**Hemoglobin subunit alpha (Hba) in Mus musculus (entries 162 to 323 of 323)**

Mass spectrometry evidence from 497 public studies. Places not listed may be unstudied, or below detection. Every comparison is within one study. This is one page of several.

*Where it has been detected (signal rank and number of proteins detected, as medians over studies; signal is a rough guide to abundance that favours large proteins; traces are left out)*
• mesangial cells [rank 970 of 3500 (1 study)]
• spleen B cells [rank 1200 of 5300 (1 study)]
• type II pneumocytes [rank 690 of 1600 (1 study)]
• astrocytes [rank 1400 of 6100 (1 study)]
• splenic CD4+ T cells [rank 730 of 1700 (1 study)]
• spleen T cells [rank 1100 of 3300 (1 study)]
• muscle satellite cells [rank 1100 of 2700 (1 study)]
• hippocampal slice culture [rank 880 of 1700 (1 study)]
• alveolar type 2 cells [rank 1400 of 3700 (1 study)]
• lens fiber cells [rank 1200 of 2300 (1 study)]
• oocytes [rank 1300 of 2800 (2 studies, 270 to 2400)]
• natural killer cells [rank 2600 of 4600 (1 study)]
• cancer-associated fibroblasts [rank 3000 of 5500 (1 study)]
• liver endothelial cells [rank 2800 of 4100 (1 study)]
• nucleus pulposus [rank 3000 of 4300 (1 study)]
• liver sinusoidal endothelial cells [rank 4000 of 6500 (1 study)]

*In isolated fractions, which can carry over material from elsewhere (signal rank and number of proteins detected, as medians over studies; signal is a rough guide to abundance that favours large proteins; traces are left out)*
• lung, nuclear extract [rank 2 of 7400 (1 study)]
• kidney, nuclear extract [rank 2 of 7200 (1 study)]
• liver, membranes [rank 2 of 3500 (1 study)]
• liver, cytoplasm [rank 3 of 6600 (1 study)]
• lung, soluble fraction [rank 2 of 1900 (1 study)]
• blood plasma, extracellular vesicles [rank 3 of 1500 (3 studies, 3 to 58)]
• liver, nuclear extract [rank 7 of 6500 (1 study)]
• lung, insoluble fraction [rank 5 of 2000 (1 study)]
• cerebral cortex, cytosol [rank 16 of 8200 (1 study)]
• skeletal muscle, soluble fraction [rank 16 of 3100 (1 study)]
• blood serum, extracellular vesicles (Mus musculus with Leishmania infantum) [rank 6 of 280 (1 study)]
• blood serum, depleted of abundant proteins [rank 9 of 570 (3 studies, 6 to 54)]
• hippocampus, cytosol [rank 37 of 7800 (1 study)]
• tail tendon, soluble fraction [rank 34 of 2600 (1 study)]
• blood plasma, depleted of abundant proteins [rank 8 of 87 (1 study)]
• brain, peptide fraction (molecular weight cut-off filtrate) [rank 27 of 630 (1 study)]
• brain, synaptoneurosomes [rank 73 of 4300 (1 study)]
• skeletal muscle, myofibrillar fraction [rank 41 of 1100 (1 study)]
• brain, synaptosomes [rank 60 of 1800 (1 study)]
• kidney, extracted fraction [rank 69 of 2300 (1 study)]
• bronchoalveolar lavage fluid, extracellular vesicles [rank 24 of 280 (2 studies, 24 to 25)]
• blood serum, HDL [rank 38 of 610 (1 study)]
• tail tendon, high salt/SDS extract [rank 55 of 1100 (1 study)]
• dental epithelium, nucleus [rank 84 of 2000 (1 study)]
• brain, extracellular vesicles [rank 91 of 2100 (3 studies, 79 to 110)]
• cerebral cortex, synaptic fraction [rank 83 of 1700 (1 study)]
• adipocytes, extracellular vesicles [rank 88 of 1800 (1 study)]
• pancreas, peptide fraction (molecular weight cut-off filtrate) [rank 51 of 510 (1 study)]
• spleen, amyloid fibrils [rank 20 of 77 (1 study)]
• striatum, synaptic membranes [rank 130 of 3000 (1 study)]
• cerebellum, synaptic membranes [rank 130 of 3000 (1 study)]
• bone marrow c-Kit+ cells, culture medium [rank 78 of 1000 (1 study)]
• brain, nucleus [rank 140 of 3100 (1 study)]
• triceps brachii muscle, soluble fraction [rank 69 of 720 (1 study)]
• heart left ventricle, soluble fraction [rank 180 of 3800 (1 study)]
• skeletal muscle, insoluble fraction [rank 140 of 1800 (1 study)]
• blood serum, VLDL [rank 100 of 960 (1 study)]
• blood serum, glycoprotein enrichment [rank 82 of 600 (1 study)]
• dental epithelium, cytoplasm [rank 100 of 790 (1 study)]
• liver, post-nuclear supernatant [rank 240 of 3800 (1 study)]
• brown adipose tissue, mitochondria [rank 130 of 1100 (5 studies, 110 to 290)]
• bone marrow, cytoplasm [rank 400 of 7300 (1 study)]
• cerebral cortex, synaptosomes [rank 400 of 6400 (2 studies, 200 to 590)]
• heart, amyloid fibrils [rank 90 of 310 (1 study)]
• striatum, synaptosomes [rank 460 of 7800 (1 study)]
• cerebral cortex, synaptoneurosomes [rank 390 of 5500 (2 studies, 150 to 620)]
• triceps brachii muscle, myofibrillar fraction [rank 120 of 460 (1 study)]
• small intestine, extracellular vesicles [rank 180 of 900 (1 study)]
• retina outer nuclear layer, outer nuclear layer [rank 350 of 3200 (1 study)]
• brain, synaptic vesicles [rank 360 of 3100 (1 study)]
• heart, decellularized extracellular matrix [rank 330 of 2600 (1 study)]
• skeletal muscle, mitochondria [rank 220 of 1000 (1 study)]
• pancreas, extracellular matrix-enriched fraction [rank 240 of 1200 (1 study)]
• prefrontal cortex, synaptic membranes [rank 390 of 3100 (1 study)]
• hippocampus, synaptic membranes [rank 400 of 2900 (1 study)]
• brain, mitochondria [rank 370 of 2400 (3 studies, 100 to 440)]
• hippocampus, synaptosomes [rank 550 of 5000 (3 studies, 340 to 610)]
• synaptosomes [rank 390 of 2300 (2 studies, 350 to 430)]
• heart, mitochondria [rank 300 of 1300 (6 studies, 130 to 880)]
• splenic dendritic cells, intracellular compartment [rank 350 of 1500 (1 study)]
• cerebral cortex, synaptic membranes [rank 330 of 1100 (1 study)]
• liver, mitochondria [rank 480 of 2000 (3 studies, 370 to 500)]
• striatum synaptosomes, synaptosomes [rank 680 of 2500 (1 study)]
• neocortex, 80S ribosomes [rank 670 of 2200 (1 study)]
• retina, membranes [rank 920 of 4200 (1 study)]
• hippocampus, P2 membrane fraction [rank 770 of 2900 (1 study)]
• hippocampus, FACS-sorted mossy fiber synaptosomes [rank 730 of 2400 (1 study)]
• bone marrow, membranes [rank 1500 of 8500 (1 study)]

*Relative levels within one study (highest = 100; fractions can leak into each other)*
• lung 100, spleen 41, heart 41, liver 14, down to telencephalon 10
• lung 100, spleen 17, kidney 17, thymus 2
• tendon 100, skeletal muscle 79, muscle-tendon junction 43
• kidney 100, liver 77, brain 23
• heart 100, lung 66, spleen 64, kidney 58, down to small intestine 2
• sciatic nerve 100, dorsal root ganglion 39, dorsal spinal cord 36, paw skin 24
• rod photoreceptors 100, retina 83, cone photoreceptors 20

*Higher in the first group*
• primary B cells from mouse lymph nodes | MYCi361 vs untreated, both activated | 1.7x (n=3)
• B cells purified from lymph nodes of adult C57BL/6 mice | anti-CD40 (40 h) vs naive | 1.8x (n=3)
• blood plasma of mice | Stab2 knockout vs wild type | 1.7x (n=5)
• blood plasma of C57BL/6 (Black) mice | 5 days after Trypanosoma brucei brucei infection vs before infection, in control Black mice | 2x (n=4)
• blood plasma of haptoglobin-knockout mice | 5 days after Trypanosoma brucei brucei infection vs before infection, in haptoglobin-knockout mice | 5.2x (n=4)
• brain of C57BL/6J mice | 4 weeks vs 1 week of age | 2.2x (n=9)
• isolated colonic epithelial cells of mice | epithelial Dhps deletion vs floxed control, both infected with Citrobacter rodentium | 3.5x (n=3)
• inguinal white adipose tissue of adult male C57BL/6J mice | high-fat diet-induced obesity vs chow-fed control | 2.3x (n=5)
• leukemia stem cell-enriched GFP+Kit+ bone marrow cells from mice transplanted with LSK cells transduced with an oncogene | AML1-ETO-driven vs MLL-AF9-driven leukemia | 5.9x (n=4)
• mitochondria isolated from liver of adult C3H/HeJ mice | DEN-induced tumor vs saline-treated liver | 2.4x (n=8)
• liver of BALB/c nude mice | SEKI melanoma xenograft cachexia vs tumour-free controls, females | 1.6x (n=2)
• polysome fraction from neocortex of CD-1 mice | E17 vs E15.5 | 2x (n=3)
• subcutaneous white adipose tissue of male C57BL/6J mice | cold (5 °C) vs thermoneutral (30 °C), 3 weeks | 1.9x (n=5)
• superior mesenteric artery of 14-week-old mice | smooth muscle-specific LRP1 knockout vs wild type | 8.2x (n=4)
• testis of 11-month-old male mice | human aromatase overexpression (AROM+) vs wild type | 3x (n=3)

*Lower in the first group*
• amniotic fluid of mouse fetuses | day 17 vs day 11 | 8.7x (n=3)
• primary B cells from mouse lymph nodes, activated in culture | LPS + IL-4 stimulation vs naive | 3.1x (n=3)
• CD19+ B cells sorted from lymph nodes of adult C57BL/6 mice | LPS and IL-4 (24 h) vs naive | 2.2x (n=3)
• B cells purified from lymph nodes of adult C57BL/6 mice | anti-CD40 + IL-4 (40 h) vs naive | 2.8x (n=3)
• B cells purified from lymph nodes of adult C57BL/6 mice | anti-IgM (40 h) vs naive | 2.9x (n=3)
• B cells purified from lymph nodes of adult C57BL/6 mice | anti-IgM + anti-CD40 (40 h) vs naive | 4.1x (n=3)
• B cells purified from lymph nodes of adult C57BL/6 mice | anti-IgM + anti-CD40 + IL-4 (40 h) vs naive | 5.9x (n=3)
• B cells purified from lymph nodes of adult C57BL/6 mice | anti-IgM + IL-4 (40 h) vs naive | 7.6x (n=3)
• blood plasma of C57BL/6 (Black) mice | 12 days after Trypanosoma brucei brucei infection vs before infection, in control Black mice | 3.3x (n=3)
• blood plasma of haptoglobin-knockout mice | 12 days after Trypanosoma brucei brucei infection vs before infection, in haptoglobin-knockout mice | 2.8x (n=3)
• serum of mice | H. pylori gavage (4 weeks) vs water gavage | 1.6x (n=6)
• bronchoalveolar lavage fluid of mice after intratracheal instillation | carbon black (162 µg, day 1) vs vehicle control | 2.7x (n=3)
• crude mitochondrial fraction from brown adipose tissue of adult mice | cold (6 °C) for 7 days vs thermoneutrality (30 °C) | 2x (n=3)
• primary CD4+ T cells from mice transduced with a Foxk1 vector vs primary CD4+ T cells from mice transduced with an empty vector | FOXK1 overexpression vs empty vector, non-stimulated | 1.6x (n=4)
• cochleae of male BALB/c mice vs cochleae of adult male BALB/c mice | neonatal vs normal-hearing adult | 3x (n=3)
• colon of adult C57BL/6 mice | DSS-induced colitis vs healthy control | 1.6x (n=2)
• epididymal visceral white adipose tissue of mice | 8 weeks high-fat diet vs 8 weeks regular chow | 3.2x (n=5)
• epididymal visceral white adipose tissue of mice | 4 weeks high-fat diet then 4 weeks chow vs 8 weeks regular chow | 2.4x (n=5)
• sorted Lin-Sca1+c-Kit+ hematopoietic stem and progenitor cells from E16.5 fetal liver of mice | Becn1 knockout vs wild type, E16.5 | 7x (n=3)
• Percoll-purified mitochondria from hearts of mice | Polrmt knockout vs control | 1.6x (n=9)
• Percoll-purified mitochondria from hearts of mice | Tfam knockout vs control | 3.2x (n=2)
• Percoll-purified mitochondria from hearts of mice | Lrpprc knockout vs control at 7 weeks of age | 1.9x (n=4)
• kidney lysosomal fractions of mice | AEP knockout vs wild type | 2.5x (n=3)
• extracted fraction of kidneys from mice | Pkd1nl/nl vs wild type | 2.6x (n=4)
• liver of C57BL/6N-background mice | Apc/Smad4 intestinal cancer cachexia vs wild-type littermates, females | 2.3x (n=2)
• liver of C57BL/6N-background mice | Apc/Smad4 intestinal cancer cachexia vs wild-type littermates, males | 2.9x (n=2)
• liver of male C57BL/6 mice | NPLC0393 vs no NPLC0393, both with CCl4 | 1.8x (n=3)
• liver of C57BL/6J mice | 4 weeks vs 1 week of age | 2.3x (n=10)
• livers of adult female mice after 24 h fasting | hepatocyte Tsc1 knockout vs wild type | 2x (n=4)
• livers of adult female mice after 24 h fasting | hepatocyte Tsc1 knockout with RagA GTP vs wild type | 4x (n=4)
• lung of adult C57BL/6J mice | bleomycin (21 days) vs PBS, in wild type | 1.3x (n=3)
• CD11b-positive microglia isolated from cerebrum of mice | APP NL-G-F knock-in vs wild type, 12 months old | 2.9x (n=3)
• naive CD4+ T cells purified from spleens of mice | 24 h activation with anti-CD3/CD28 vs resting, young mice | 1.9x (n=3)
• primary hepatocytes isolated from liver of adult male C57BL/6NTac mice and 2D-cultured vs liver of adult male C57BL/6NTac mice | 24 h 2D culture of primary hepatocytes vs whole liver | 11x (n=8)

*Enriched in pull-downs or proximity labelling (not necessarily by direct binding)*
• anti-GR chromatin pull-downs from liver of mice on a low-fat diet vs anti-IgG chromatin pull-downs from liver of mice on a low-fat diet | GR ChIP vs IgG ChIP, low-fat diet | 2.5x (n=3)

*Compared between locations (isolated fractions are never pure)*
• Mus musculus | abscess interface vs cortex, 10 days post infection | 5.7x lower (n=2)
• Mus musculus brain | MDVs vs parental mitochondria, PINK1 wild-type | 3.6x higher (n=3)
• Mus musculus synaptic membranes | cerebellum vs hippocampus, males | 1.9x higher (n=4)
• Mus musculus | GFP-positive interneurons vs GFP-negative cells, both from sham mice | 4.7x lower (n=6)
• Mus musculus | GFP-positive interneurons vs GFP-negative cells, both sham | 5.2x lower (n=6)
• Mus musculus | heart vs skeletal muscle | 4x higher (n=4)
• Mus musculus | kidney vs brain | 4.2x higher (n=2)
• Mus musculus nuclear extract | kidney vs liver, ZT4 | 3x higher (n=3)
• Mus musculus nuclear extract | kidney vs liver, ZT7 | 2.7x higher (n=3)
• Mus musculus | abscess vs cortex, 4 days post infection | 1.9x lower (n=3)
• Mus musculus | abscess vs cortex, 10 days post infection | 5.2x lower (n=2)
• Mus musculus | Lgr5-high cells vs Lgr5-low cells | 1.6x lower (n=12)
• Mus musculus liver | pericentric heterochromatin vs whole nuclei, liver | 45x lower (n=3)
• Mus musculus | liver vs brain | 3.3x higher (n=2)
• Mus musculus | lung vs kidney | 5.3x higher (n=3)
• Mus musculus nuclear extract | lung vs liver, ZT7 | 4.7x higher (n=3)
• Mus musculus nuclear extract | lung vs liver, ZT10 | 2.9x higher (n=3)
• Mus musculus | outer nuclear layer vs photoreceptor segments, in control mice | 13x higher (n=6)
• Mus musculus | epithelial cell-enriched fraction vs whole jejunum tissue | 2x lower (n=9)
• soleus muscle of mice, dissected into parts | tendon vs muscle-tendon junction | 2.1x higher (n=4)
• Mus musculus | thymus vs spleen | 8.3x lower (n=3)